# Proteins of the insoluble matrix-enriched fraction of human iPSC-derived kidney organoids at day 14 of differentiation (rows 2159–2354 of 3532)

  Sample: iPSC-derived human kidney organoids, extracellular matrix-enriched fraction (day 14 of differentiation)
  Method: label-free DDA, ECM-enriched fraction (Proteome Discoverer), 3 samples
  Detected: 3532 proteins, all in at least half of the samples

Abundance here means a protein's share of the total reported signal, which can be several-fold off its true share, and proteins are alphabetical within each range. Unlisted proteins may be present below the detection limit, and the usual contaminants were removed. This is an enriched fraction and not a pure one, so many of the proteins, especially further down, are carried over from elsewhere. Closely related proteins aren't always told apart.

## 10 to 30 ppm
A0A087WUX8 (MICOS complex subunit); A0A087WYN9 (ATP-dependent RNA helicase Dhx29); AARS2 (Alanine--tRNA ligase, mitochondrial) [Q5JTZ9]: known location: mitochondrion; AASDHPPT (L-aminoadipate-semialdehyde dehydrogenase-phosphopantetheinyl transferase) [Q9NRN7]: known location: cytoplasm and cytosol; ABHD10 (Palmitoyl-protein thioesterase ABHD10, mitochondrial) [Q9NUJ1]: known location: mitochondrion; ACBD3 (Golgi resident protein GCP60) [Q9H3P7]: known location: Golgi and mitochondrion; ACSL1 (cDNA FLJ54220, highly similar to Long-chain-fatty-acid--CoA ligase 1) [B4E0R0]; ADPRS (ADP-ribosylhydrolase ARH3) [Q9NX46]: known location: nucleus and cytoplasm; AIP (peptidylprolyl isomerase) [C0JXB8]; AKR1C2 (Aldo-keto reductase family 1 member C2) [P52895]: known location: cytoplasm and cytosol; ALPL (Alkaline phosphatase) [B2R6Q2]; ANKFY1 (Rabankyrin-5) [Q9P2R3]: known location: cytoplasm and endosome membrane; AP1S1 (AP-1 complex subunit sigma-1A) [H7C1E4]; AP5Z1 (KIAA0415 gene product) [A4D1Z4]; APOO (MICOS complex subunit MIC26) [Q9BUR5]: known location: mitochondrion and secreted; ARFGAP1 (ADP-ribosylation factor GTPase-activating protein 1) [Q8N6T3]: known location: cytoplasm and Golgi; ATP5ME (ATP synthase F(0) complex subunit e, mitochondrial) [P56385]: known location: mitochondrion; ATP6V0D1 (V-type proton ATPase subunit) [F5GYQ1]; BABAM2 (BRISC and BRCA1-A complex member 2) [C9J2G0]; BCCIP (BRCA2 and CDKN1A-interacting protein) [B4DUS0]; BCL7A (B-cell CLL/lymphoma 7 protein family member A) [Q4VC05]; CADM1 (Cell adhesion molecule 1) [Q9BY67]: known location: cell membrane and synapse; CARHSP1 (Calcium-regulated heat-stable protein 1) [Q9Y2V2]: known location: cytoplasm and p-body.
CDK2 (Cyclin-dependent kinase 2) [P24941]: known location: cytoplasm and cytoskeleton; CFL2 (Cofilin-2) [Q9Y281]: known location: nucleus and cytoplasm; CLUH (Clustered mitochondria protein homolog) [K7EIG1]; CMSS1 (Protein CMSS1) [C9J384]; COPZ1 (Coatomer subunit zeta-1) [P61923]: known location: cytoplasm and Golgi; CORO2B (Coronin-2B) [Q9UQ03]: known location: cytoplasm and cytoskeleton; CORO7 (Coronin-7) [P57737]: known location: Golgi and cytoplasmic vesicle; COX5A (Cytochrome c oxidase subunit 5A, mitochondrial) [H3BNX8]; CUL2 (Cullin-2) [Q13617]: known location: nucleus; CWC22 (Pre-mRNA-splicing factor CWC22 homolog) [B7WP74]; DAB2 (Disabled homolog 2) [P98082]: known location: cytoplasm and cytoplasmic vesicle; DCAKD (Dephospho-CoA kinase domain-containing protein) [Q8WVC6]; DCTN4 (Dynactin subunit 4) [Q9UJW0]: known location: cytoplasm and cytoskeleton; DCTN5 (Dynactin subunit 5) [H3BR94]; DDX20 (DEAD-box corepressor DP103) [Q8TDR3]; DES (Desmin) [P17661]: known location: cytoplasm and myofibril; DHRS1 (Dehydrogenase/reductase SDR family member 1) [Q96LJ7]: known location: endoplasmic reticulum; DHX38 (Pre-mRNA-splicing factor ATP-dependent RNA helicase PRP16) [Q92620]: known location: nucleus; DIDO1 (Death-inducer obliterator 1) [Q9BTC0]: known location: cytoplasm and nucleus; DKK1 (Dickkopf-related protein 1) [O94907]: known location: secreted; DLG1 (Disks large homolog 1) [Q12959]: known location: cell membrane and basolateral cell membrane; DNPEP (aspartyl aminopeptidase, isoform CRA_b) [A0A024R442]; DRG1 (Developmentally-regulated GTP-binding protein 1) [Q9Y295]: known location: nucleus and cytoplasm.
EEF1E1 (Eukaryotic translation elongation factor 1 epsilon-1) [O43324]: known location: cytoplasm and cytosol; EFHD2 (EF-hand domain-containing protein D2) [Q96C19]: known location: membrane raft; EHD4 (EH domain-containing protein 4) [Q9H223]: known location: early endosome membrane and recycling endosome membrane; EIF2B3 (Translation initiation factor eIF2B subunit gamma) [Q9NR50]: known location: cytoplasm and cytosol; ENAH (Protein enabled homolog) [A0A0U1RRM6]; ERAP1 (aminopeptidase) [A0A0A7E6I2]; ERBB2 (Receptor protein-tyrosine kinase) [J3QLU9]; EXOSC2 (Exosome complex component RRP4) [Q13868]: known location: cytoplasm and nucleus; FADS1 (Acyl-CoA (8-3)-desaturase) [O60427]: known location: endoplasmic reticulum and mitochondrion; FAHD2A (Oxaloacetate tautomerase FAHD2A, mitochondrial) [Q96GK7]: known location: mitochondrion; FAM98A (cDNA FLJ52744, highly similar to Protein FAM98A) [B4DT23]; FCF1 (rRNA-processing protein FCF1 homolog) [Q9Y324]: known location: nucleus and nucleolus; FNDC3A (Fibronectin type-III domain-containing protein 3A) [Q9Y2H6]: known location: Golgi; FOLR1 (folate receptor) [A0A172Q3A8]; FOXRED1 [B4DI59]; GALE (UDP-galactose-4-epimerase, isoform CRA_b) [A0A024RAB7]; GATAD2B (Transcriptional repressor p66-beta) [Q8WXI9]: known location: nucleus and chromosome; GLA (Alpha-galactosidase A) [P06280]: known location: lysosome; GMPPB (Mannose-1-phosphate guanylyltransferase catalytic subunit beta) [Q9Y5P6]: known location: cytoplasm; GPC1 (Glypican-1) [P35052]: known location: cell membrane and endosome; GPC6 (Glypican-6) [Q9Y625]: known location: cell membrane and secreted; GRWD1 (Glutamate-rich WD repeat-containing protein 1) [Q9BQ67]: known location: nucleus and nucleolus; H3BN98 (40S ribosomal protein S15a).
HDHD3 (haloacid dehalogenase-like hydrolase domain containing 3, isoform CRA_a) [A0A024R837]; HEBP1 (Heme-binding protein 1) [Q9NRV9]: known location: cytoplasm; HIP1 (Huntingtin-interacting protein 1) [O00291]: known location: cytoplasm and nucleus; HSD17B8 ((3R)-3-hydroxyacyl-CoA dehydrogenase) [Q92506]: known location: mitochondrion; HTATSF1 (17S U2 SnRNP complex component HTATSF1) [O43719]: known location: nucleus and chromosome; IFITM1 (Interferon-induced transmembrane protein 1) [P13164]: known location: cell membrane and lysosome; IGSF1 (Immunoglobulin superfamily member 1) [Q8N6C5]: known location: membrane and secreted; IKBKAP (Elongator complex protein 1) [Q8N516]; IMPA1 (Inositol-1-monophosphatase) [H0YBL1]; INF2 (Inverted formin-2) [Q27J81]: known location: cytoplasm and perinuclear region; ISY1 (Pre-mRNA-splicing factor ISY1 homolog) [Q9ULR0]: known location: nucleus; ITGA6 (Integrin alpha-6) [P23229]: known location: cell membrane; ITPA (Inosine triphosphate pyrophosphatase) [Q9BY32]: known location: cytoplasm; IWS1 (cDNA FLJ54017, highly similar to IWS1 homolog) [B4DL52]; KIAA0319L (Dyslexia-associated protein KIAA0319-like protein) [C9JVB2]; KIF2A (Kinesin-like protein) [B0AZS5]; LARS2 (Probable Leucine--tRNA ligase, mitochondrial) [E9PHM2]; LEPREL4 (cDNA FLJ53481, highly similar to Nucleolar autoantigen No55) [B4DVZ5]; LIMCH1 (LIM and calponin homology domains-containing protein 1) [Q9UPQ0]: known location: cytoplasm and cytoskeleton; LRRC57 (Leucine-rich repeat-containing protein 57) [H3BSW0]; LXN (Latexin) [Q9BS40]: known location: cytoplasm; MAD1L1 (Mitotic spindle assembly checkpoint protein MAD1) [Q9Y6D9]: known location: nucleus and chromosome; MAPRE2 (Microtubule-associated protein RP/EB family member 2) [K7EL66].
MBOAT7 (Membrane-bound acylglycerophosphatidylinositol O-acyltransferase MBOAT7) [Q96N66]: known location: endoplasmic reticulum; MEAF6 (Chromatin modification-related protein MEAF6) [Q9HAF1]: known location: nucleus and nucleolus; MECR (Enoyl-[acyl-carrier-protein] reductase, mitochondrial) [Q9BV79]: known location: mitochondrion and cytoplasm; MLF2 (Myeloid leukemia factor 2) [Q15773]: known location: cytoplasm and nucleus; MPG (DNA-3-methyladenine glycosylase) [P29372]: known location: cytoplasm and mitochondrion; MRPL18 (mitochondrial ribosomal protein L18, isoform CRA_b) [A8K9D2]; MRPL2 (Large ribosomal subunit protein uL2m) [Q5T653]: known location: mitochondrion; MRPL35 (39S ribosomal protein L35, mitochondrial) [D3YTC1]; MRPL45 (39S ribosomal protein L45, mitochondrial) [A0A087X2D5]; MRPL47 (Large ribosomal subunit protein uL29m) [Q9HD33]: known location: mitochondrion; MRPS15 (Small ribosomal subunit protein uS15m) [P82914]: known location: mitochondrion; MRPS18A (39S ribosomal protein S18a, mitochondrial) [Q5QPA5]; MRPS28 (Mitochondrial ribosomal protein S28 isoform 2) [A0A0S2Z5H0]; MRPS33 (28S ribosomal protein S33, mitochondrial) [C9JBY7]; MSI2 (RNA-binding protein Musashi homolog 2) [B4DHE8]; MTARC2 (Mitochondrial amidoxime reducing component 2) [Q969Z3]: known location: mitochondrion and peroxisome; MTOR (Serine/threonine-protein kinase mTOR) [P42345]: known location: lysosome and endoplasmic reticulum; MTR (5-methyltetrahydrofolate-homocysteine methyltransferase) [B7ZLW8]; MVD (Diphosphomevalonate decarboxylase) [P53602]: known location: cytoplasm; MYADM (myeloid-associated differentiation marker) [C9JJV6]; MYO1E (Unconventional myosin-Ie) [Q12965]: known location: cytoplasm and cytoskeleton; NAA50 (N-alpha-acetyltransferase 50) [E7EQ69]; NAGLU (Alpha-N-acetylglucosaminidase) [P54802]: known location: lysosome.
NDUFS8 (NADH dehydrogenase [ubiquinone] iron-sulfur protein 8, mitochondrial) [O00217]: known location: mitochondrion; NELFB (Negative elongation factor B) [Q8WX92]: known location: nucleus; NELFE (Negative elongation factor E) [P18615]: known location: nucleus and chromosome; NIBAN2 (Protein Niban 2) [Q96TA1]: known location: cytoplasm and cytosol; NME3 (Nucleoside diphosphate kinase 3) [Q13232]: known location: mitochondrion and cytoplasm; NRBP1 (Nuclear receptor-binding protein) [Q9UHY1]: known location: cytoplasm and cell cortex; NRM (Nurim) [Q8IXM6]: known location: nucleus; NUDCD2 (NudC domain-containing protein 2) [Q8WVJ2]: known location: chromosome and centromere; NUP50 (Nuclear pore complex protein Nup50) [Q9UKX7]: known location: nucleus and nuclear pore complex; NVL (Nuclear valosin-containing protein-like) [O15381]: known location: nucleus and nucleoplasm; OLFML3 (Olfactomedin-like protein 3) [B4DNG0]; OSBPL8 (Oxysterol-binding protein) [Q5HYM3]; PAFAH1B2 (Platelet-activating factor acetylhydrolase IB subunit alpha2) [P68402]: known location: cytoplasm; PAIP1 (Polyadenylate-binding protein-interacting protein 1) [D6REB4]; PAK1 (Serine/threonine-protein kinase PAK 1) [Q13153]: known location: cytoplasm and cell junction; PARVA (alpha-parvin) [J3KNQ4]; PATZ1 (POZ-, AT hook-, and zinc finger-containing protein 1) [Q9HBE1]: known location: nucleus; PBDC1 (Protein PBDC1) [Q9BVG4]; PCDHGB6 (Protocadherin gamma-B6) [Q9Y5F9]: known location: cell membrane; PCID2 (Uncharacterized protein) [A0A024RDZ9]; PCYOX1L (Prenylcysteine oxidase 1-like) [Q8NBM8]: known location: secreted; PECAM1 (Platelet endothelial cell adhesion molecule) [P16284]: known location: cell membrane and membrane raft; PELO (Protein pelota homolog) [A0A024QZR3].
PGM2 (Phosphopentomutase) [Q96G03]: known location: cytoplasm and cytosol; PHF2 (Lysine-specific demethylase PHF2) [O75151]: known location: nucleus and nucleolus; PLEKHA5 (Pleckstrin homology domain-containing family A member 5) [Q9HAU0]: known location: cytoplasm; PML (Protein PML) [P29590]: known location: nucleus and nucleoplasm; POFUT1 (GDP-fucose protein O-fucosyltransferase 1) [Q9H488]: known location: endoplasmic reticulum; POLR1C (DNA-directed RNA polymerases I and III subunit RPAC1) [O15160]: known location: nucleus and nucleolus; PPIH (peptidyl-prolyl cis-trans isomerase) [C9JQD4]; PPIL3 (Peptidyl-prolyl cis-trans isomerase-like 3) [Q9H2H8]; PPP1R12A (Protein phosphatase 1 regulatory subunit 12A) [O14974]: known location: cytoplasm and cytoskeleton; PPP1R8 (Protein phosphatase 1, regulatory (Inhibitor) subunit 8) [Q561W4]; PPP3CA (Protein phosphatase 3 catalytic subunit alpha) [Q08209]: known location: cytoplasm and cell membrane; PTBP2 (cDNA FLJ55583, highly similar to Polypyrimidine tract-binding protein 2) [B4DSU5]; PTGES2 (cDNA FLJ32487 fis, clone SKNSH1000002, highly similar to Prostaglandin E synthase 2) [B3KPZ2]; PUM2 (pumilio homolog 2) [A0A0A0MR59]; RAB35 (Ras-related protein Rab-35) [F5H157]; RALB (Ras-related protein Ral-B) [P11234]: known location: cell membrane and midbody; RBM4B (RNA-binding protein 4B) [Q9BQ04]: known location: nucleus and nucleolus; RBM5 (RNA-binding protein 5) [P52756]: known location: nucleus; ROCK2 (Rho-associated protein kinase 2) [O75116]: known location: cytoplasm and cell membrane; RRP7A (Ribosomal RNA-processing protein 7 homolog A) [Q9Y3A4]: known location: nucleus and nucleolus; SENP3 (Sentrin-specific protease 3) [Q9H4L4]: known location: nucleus and nucleolus; SFXN3 (Sideroflexin) [A0A1P0AYU5]; SH3BGRL (Adapter SH3BGRL) [O75368]: known location: cytoplasm and cytosol.
SH3PXD2B (SH3 and PX domain-containing protein 2B) [A1X283]: known location: cytoplasm and cell projection; SHMT1 (Serine hydroxymethyltransferase) [Q53ET7]; SLC27A3 (Long-chain fatty acid transport protein 3) [Q5K4L6]: known location: mitochondrion; SLC30A7 (Zinc transporter 7) [Q8NEW0]: known location: Golgi and cytoplasmic vesicle; SLC37A4 (Glucose-6-phosphate exchanger SLC37A4) [U3KQS2]; SMARCAD1 (SWI/SNF-related matrix-associated actin-dependent regulator of chromatin subfamily A containing DEAD/H box 1) [Q9H4L7]: known location: nucleus and chromosome; SMPD4 (Sphingomyelin phosphodiesterase 4) [Q9NXE4]: known location: endoplasmic reticulum and Golgi; SORBS3 (cDNA FLJ60912, highly similar to Vinexin) [B4DVR4]; SPTLC1 (Serine palmitoyltransferase 1) [O15269]: known location: endoplasmic reticulum; SRBD1 (S1 RNA-binding domain-containing protein 1) [Q8N5C6]; SREK1 (cDNA FLJ34439 fis, clone HLUNG2001146, highly similar to Splicing factor, arginine/serine-rich 12) [B3KRJ9]; SRPK1 (SFRS protein kinase 1, isoform CRA_e) [A0A024RCU9]; SRPR (SRPR protein) [Q6IAX9]; STAMBP (STAM-binding protein) [C9JK83]; STAT6 (signal transducer and activator of transcription) [A0A1W2PNW1]; SVIL (Supervillin) [O95425]: known location: cell membrane and cytoplasm; THOC7 (THO complex subunit 7) [Q6I9Y2]: known location: cytoplasm and nucleus; TIMM23B (Mitochondrial import inner membrane translocase subunit Tim23B) [Q5SRD1]: known location: mitochondrion; TIPRL (TIP41-like protein) [O75663]: known location: cytoplasm; TJP2 (tight junction protein 2 (zona occludens 2), isoform CRA_c) [A0A024R225]; TM7SF2 (Delta(14)-sterol reductase) [H0YEN6]; TMEM201 (Transmembrane protein 201) [Q5SNT2]: known location: nucleus and cytoplasm; TMTC3 (cDNA FLJ52097, weakly similar to Homo sapiens transmembrane and tetratricopeptide repeat containing 1 (TMTC1), mRNA) [B4DZ55].
TRIOBP (TRIO and F-actin-binding protein) [Q9H2D6]: known location: nucleus and cytoplasm; TUT7 (Terminal uridylyltransferase 7) [Q5VYS8]: known location: cytoplasm; UBE2D1 (Ubiquitin-conjugating enzyme E2 D1) [P51668]: known location: cytoplasm; UBE2O ((E3-independent) E2 ubiquitin-conjugating enzyme) [Q9C0C9]: known location: cytoplasm and nucleus; UHRF2 (E3 ubiquitin-protein ligase UHRF2) [Q96PU4]: known location: nucleus and chromosome; WBSCR22 (18S rRNA (guanine-N(7))-methyltransferase) [Q75ME3]; WDR33 (pre-mRNA 3' end processing protein WDR33) [Q9C0J8]: known location: nucleus; WDR74 (WD repeat-containing protein 74) [Q6RFH5]: known location: nucleus and nucleolus; WNT8A (Protein Wnt-8a) [Q9H1J5]: known location: secreted and extracellular space; WT1 (Wilms tumor protein) [A0A1W2PQQ0]; YBX3 (Y-box-binding protein 3) [P16989]: known location: cytoplasm and nucleus; ZFP91 (hCG2039447, isoform CRA_d) [A0A024R4Z4].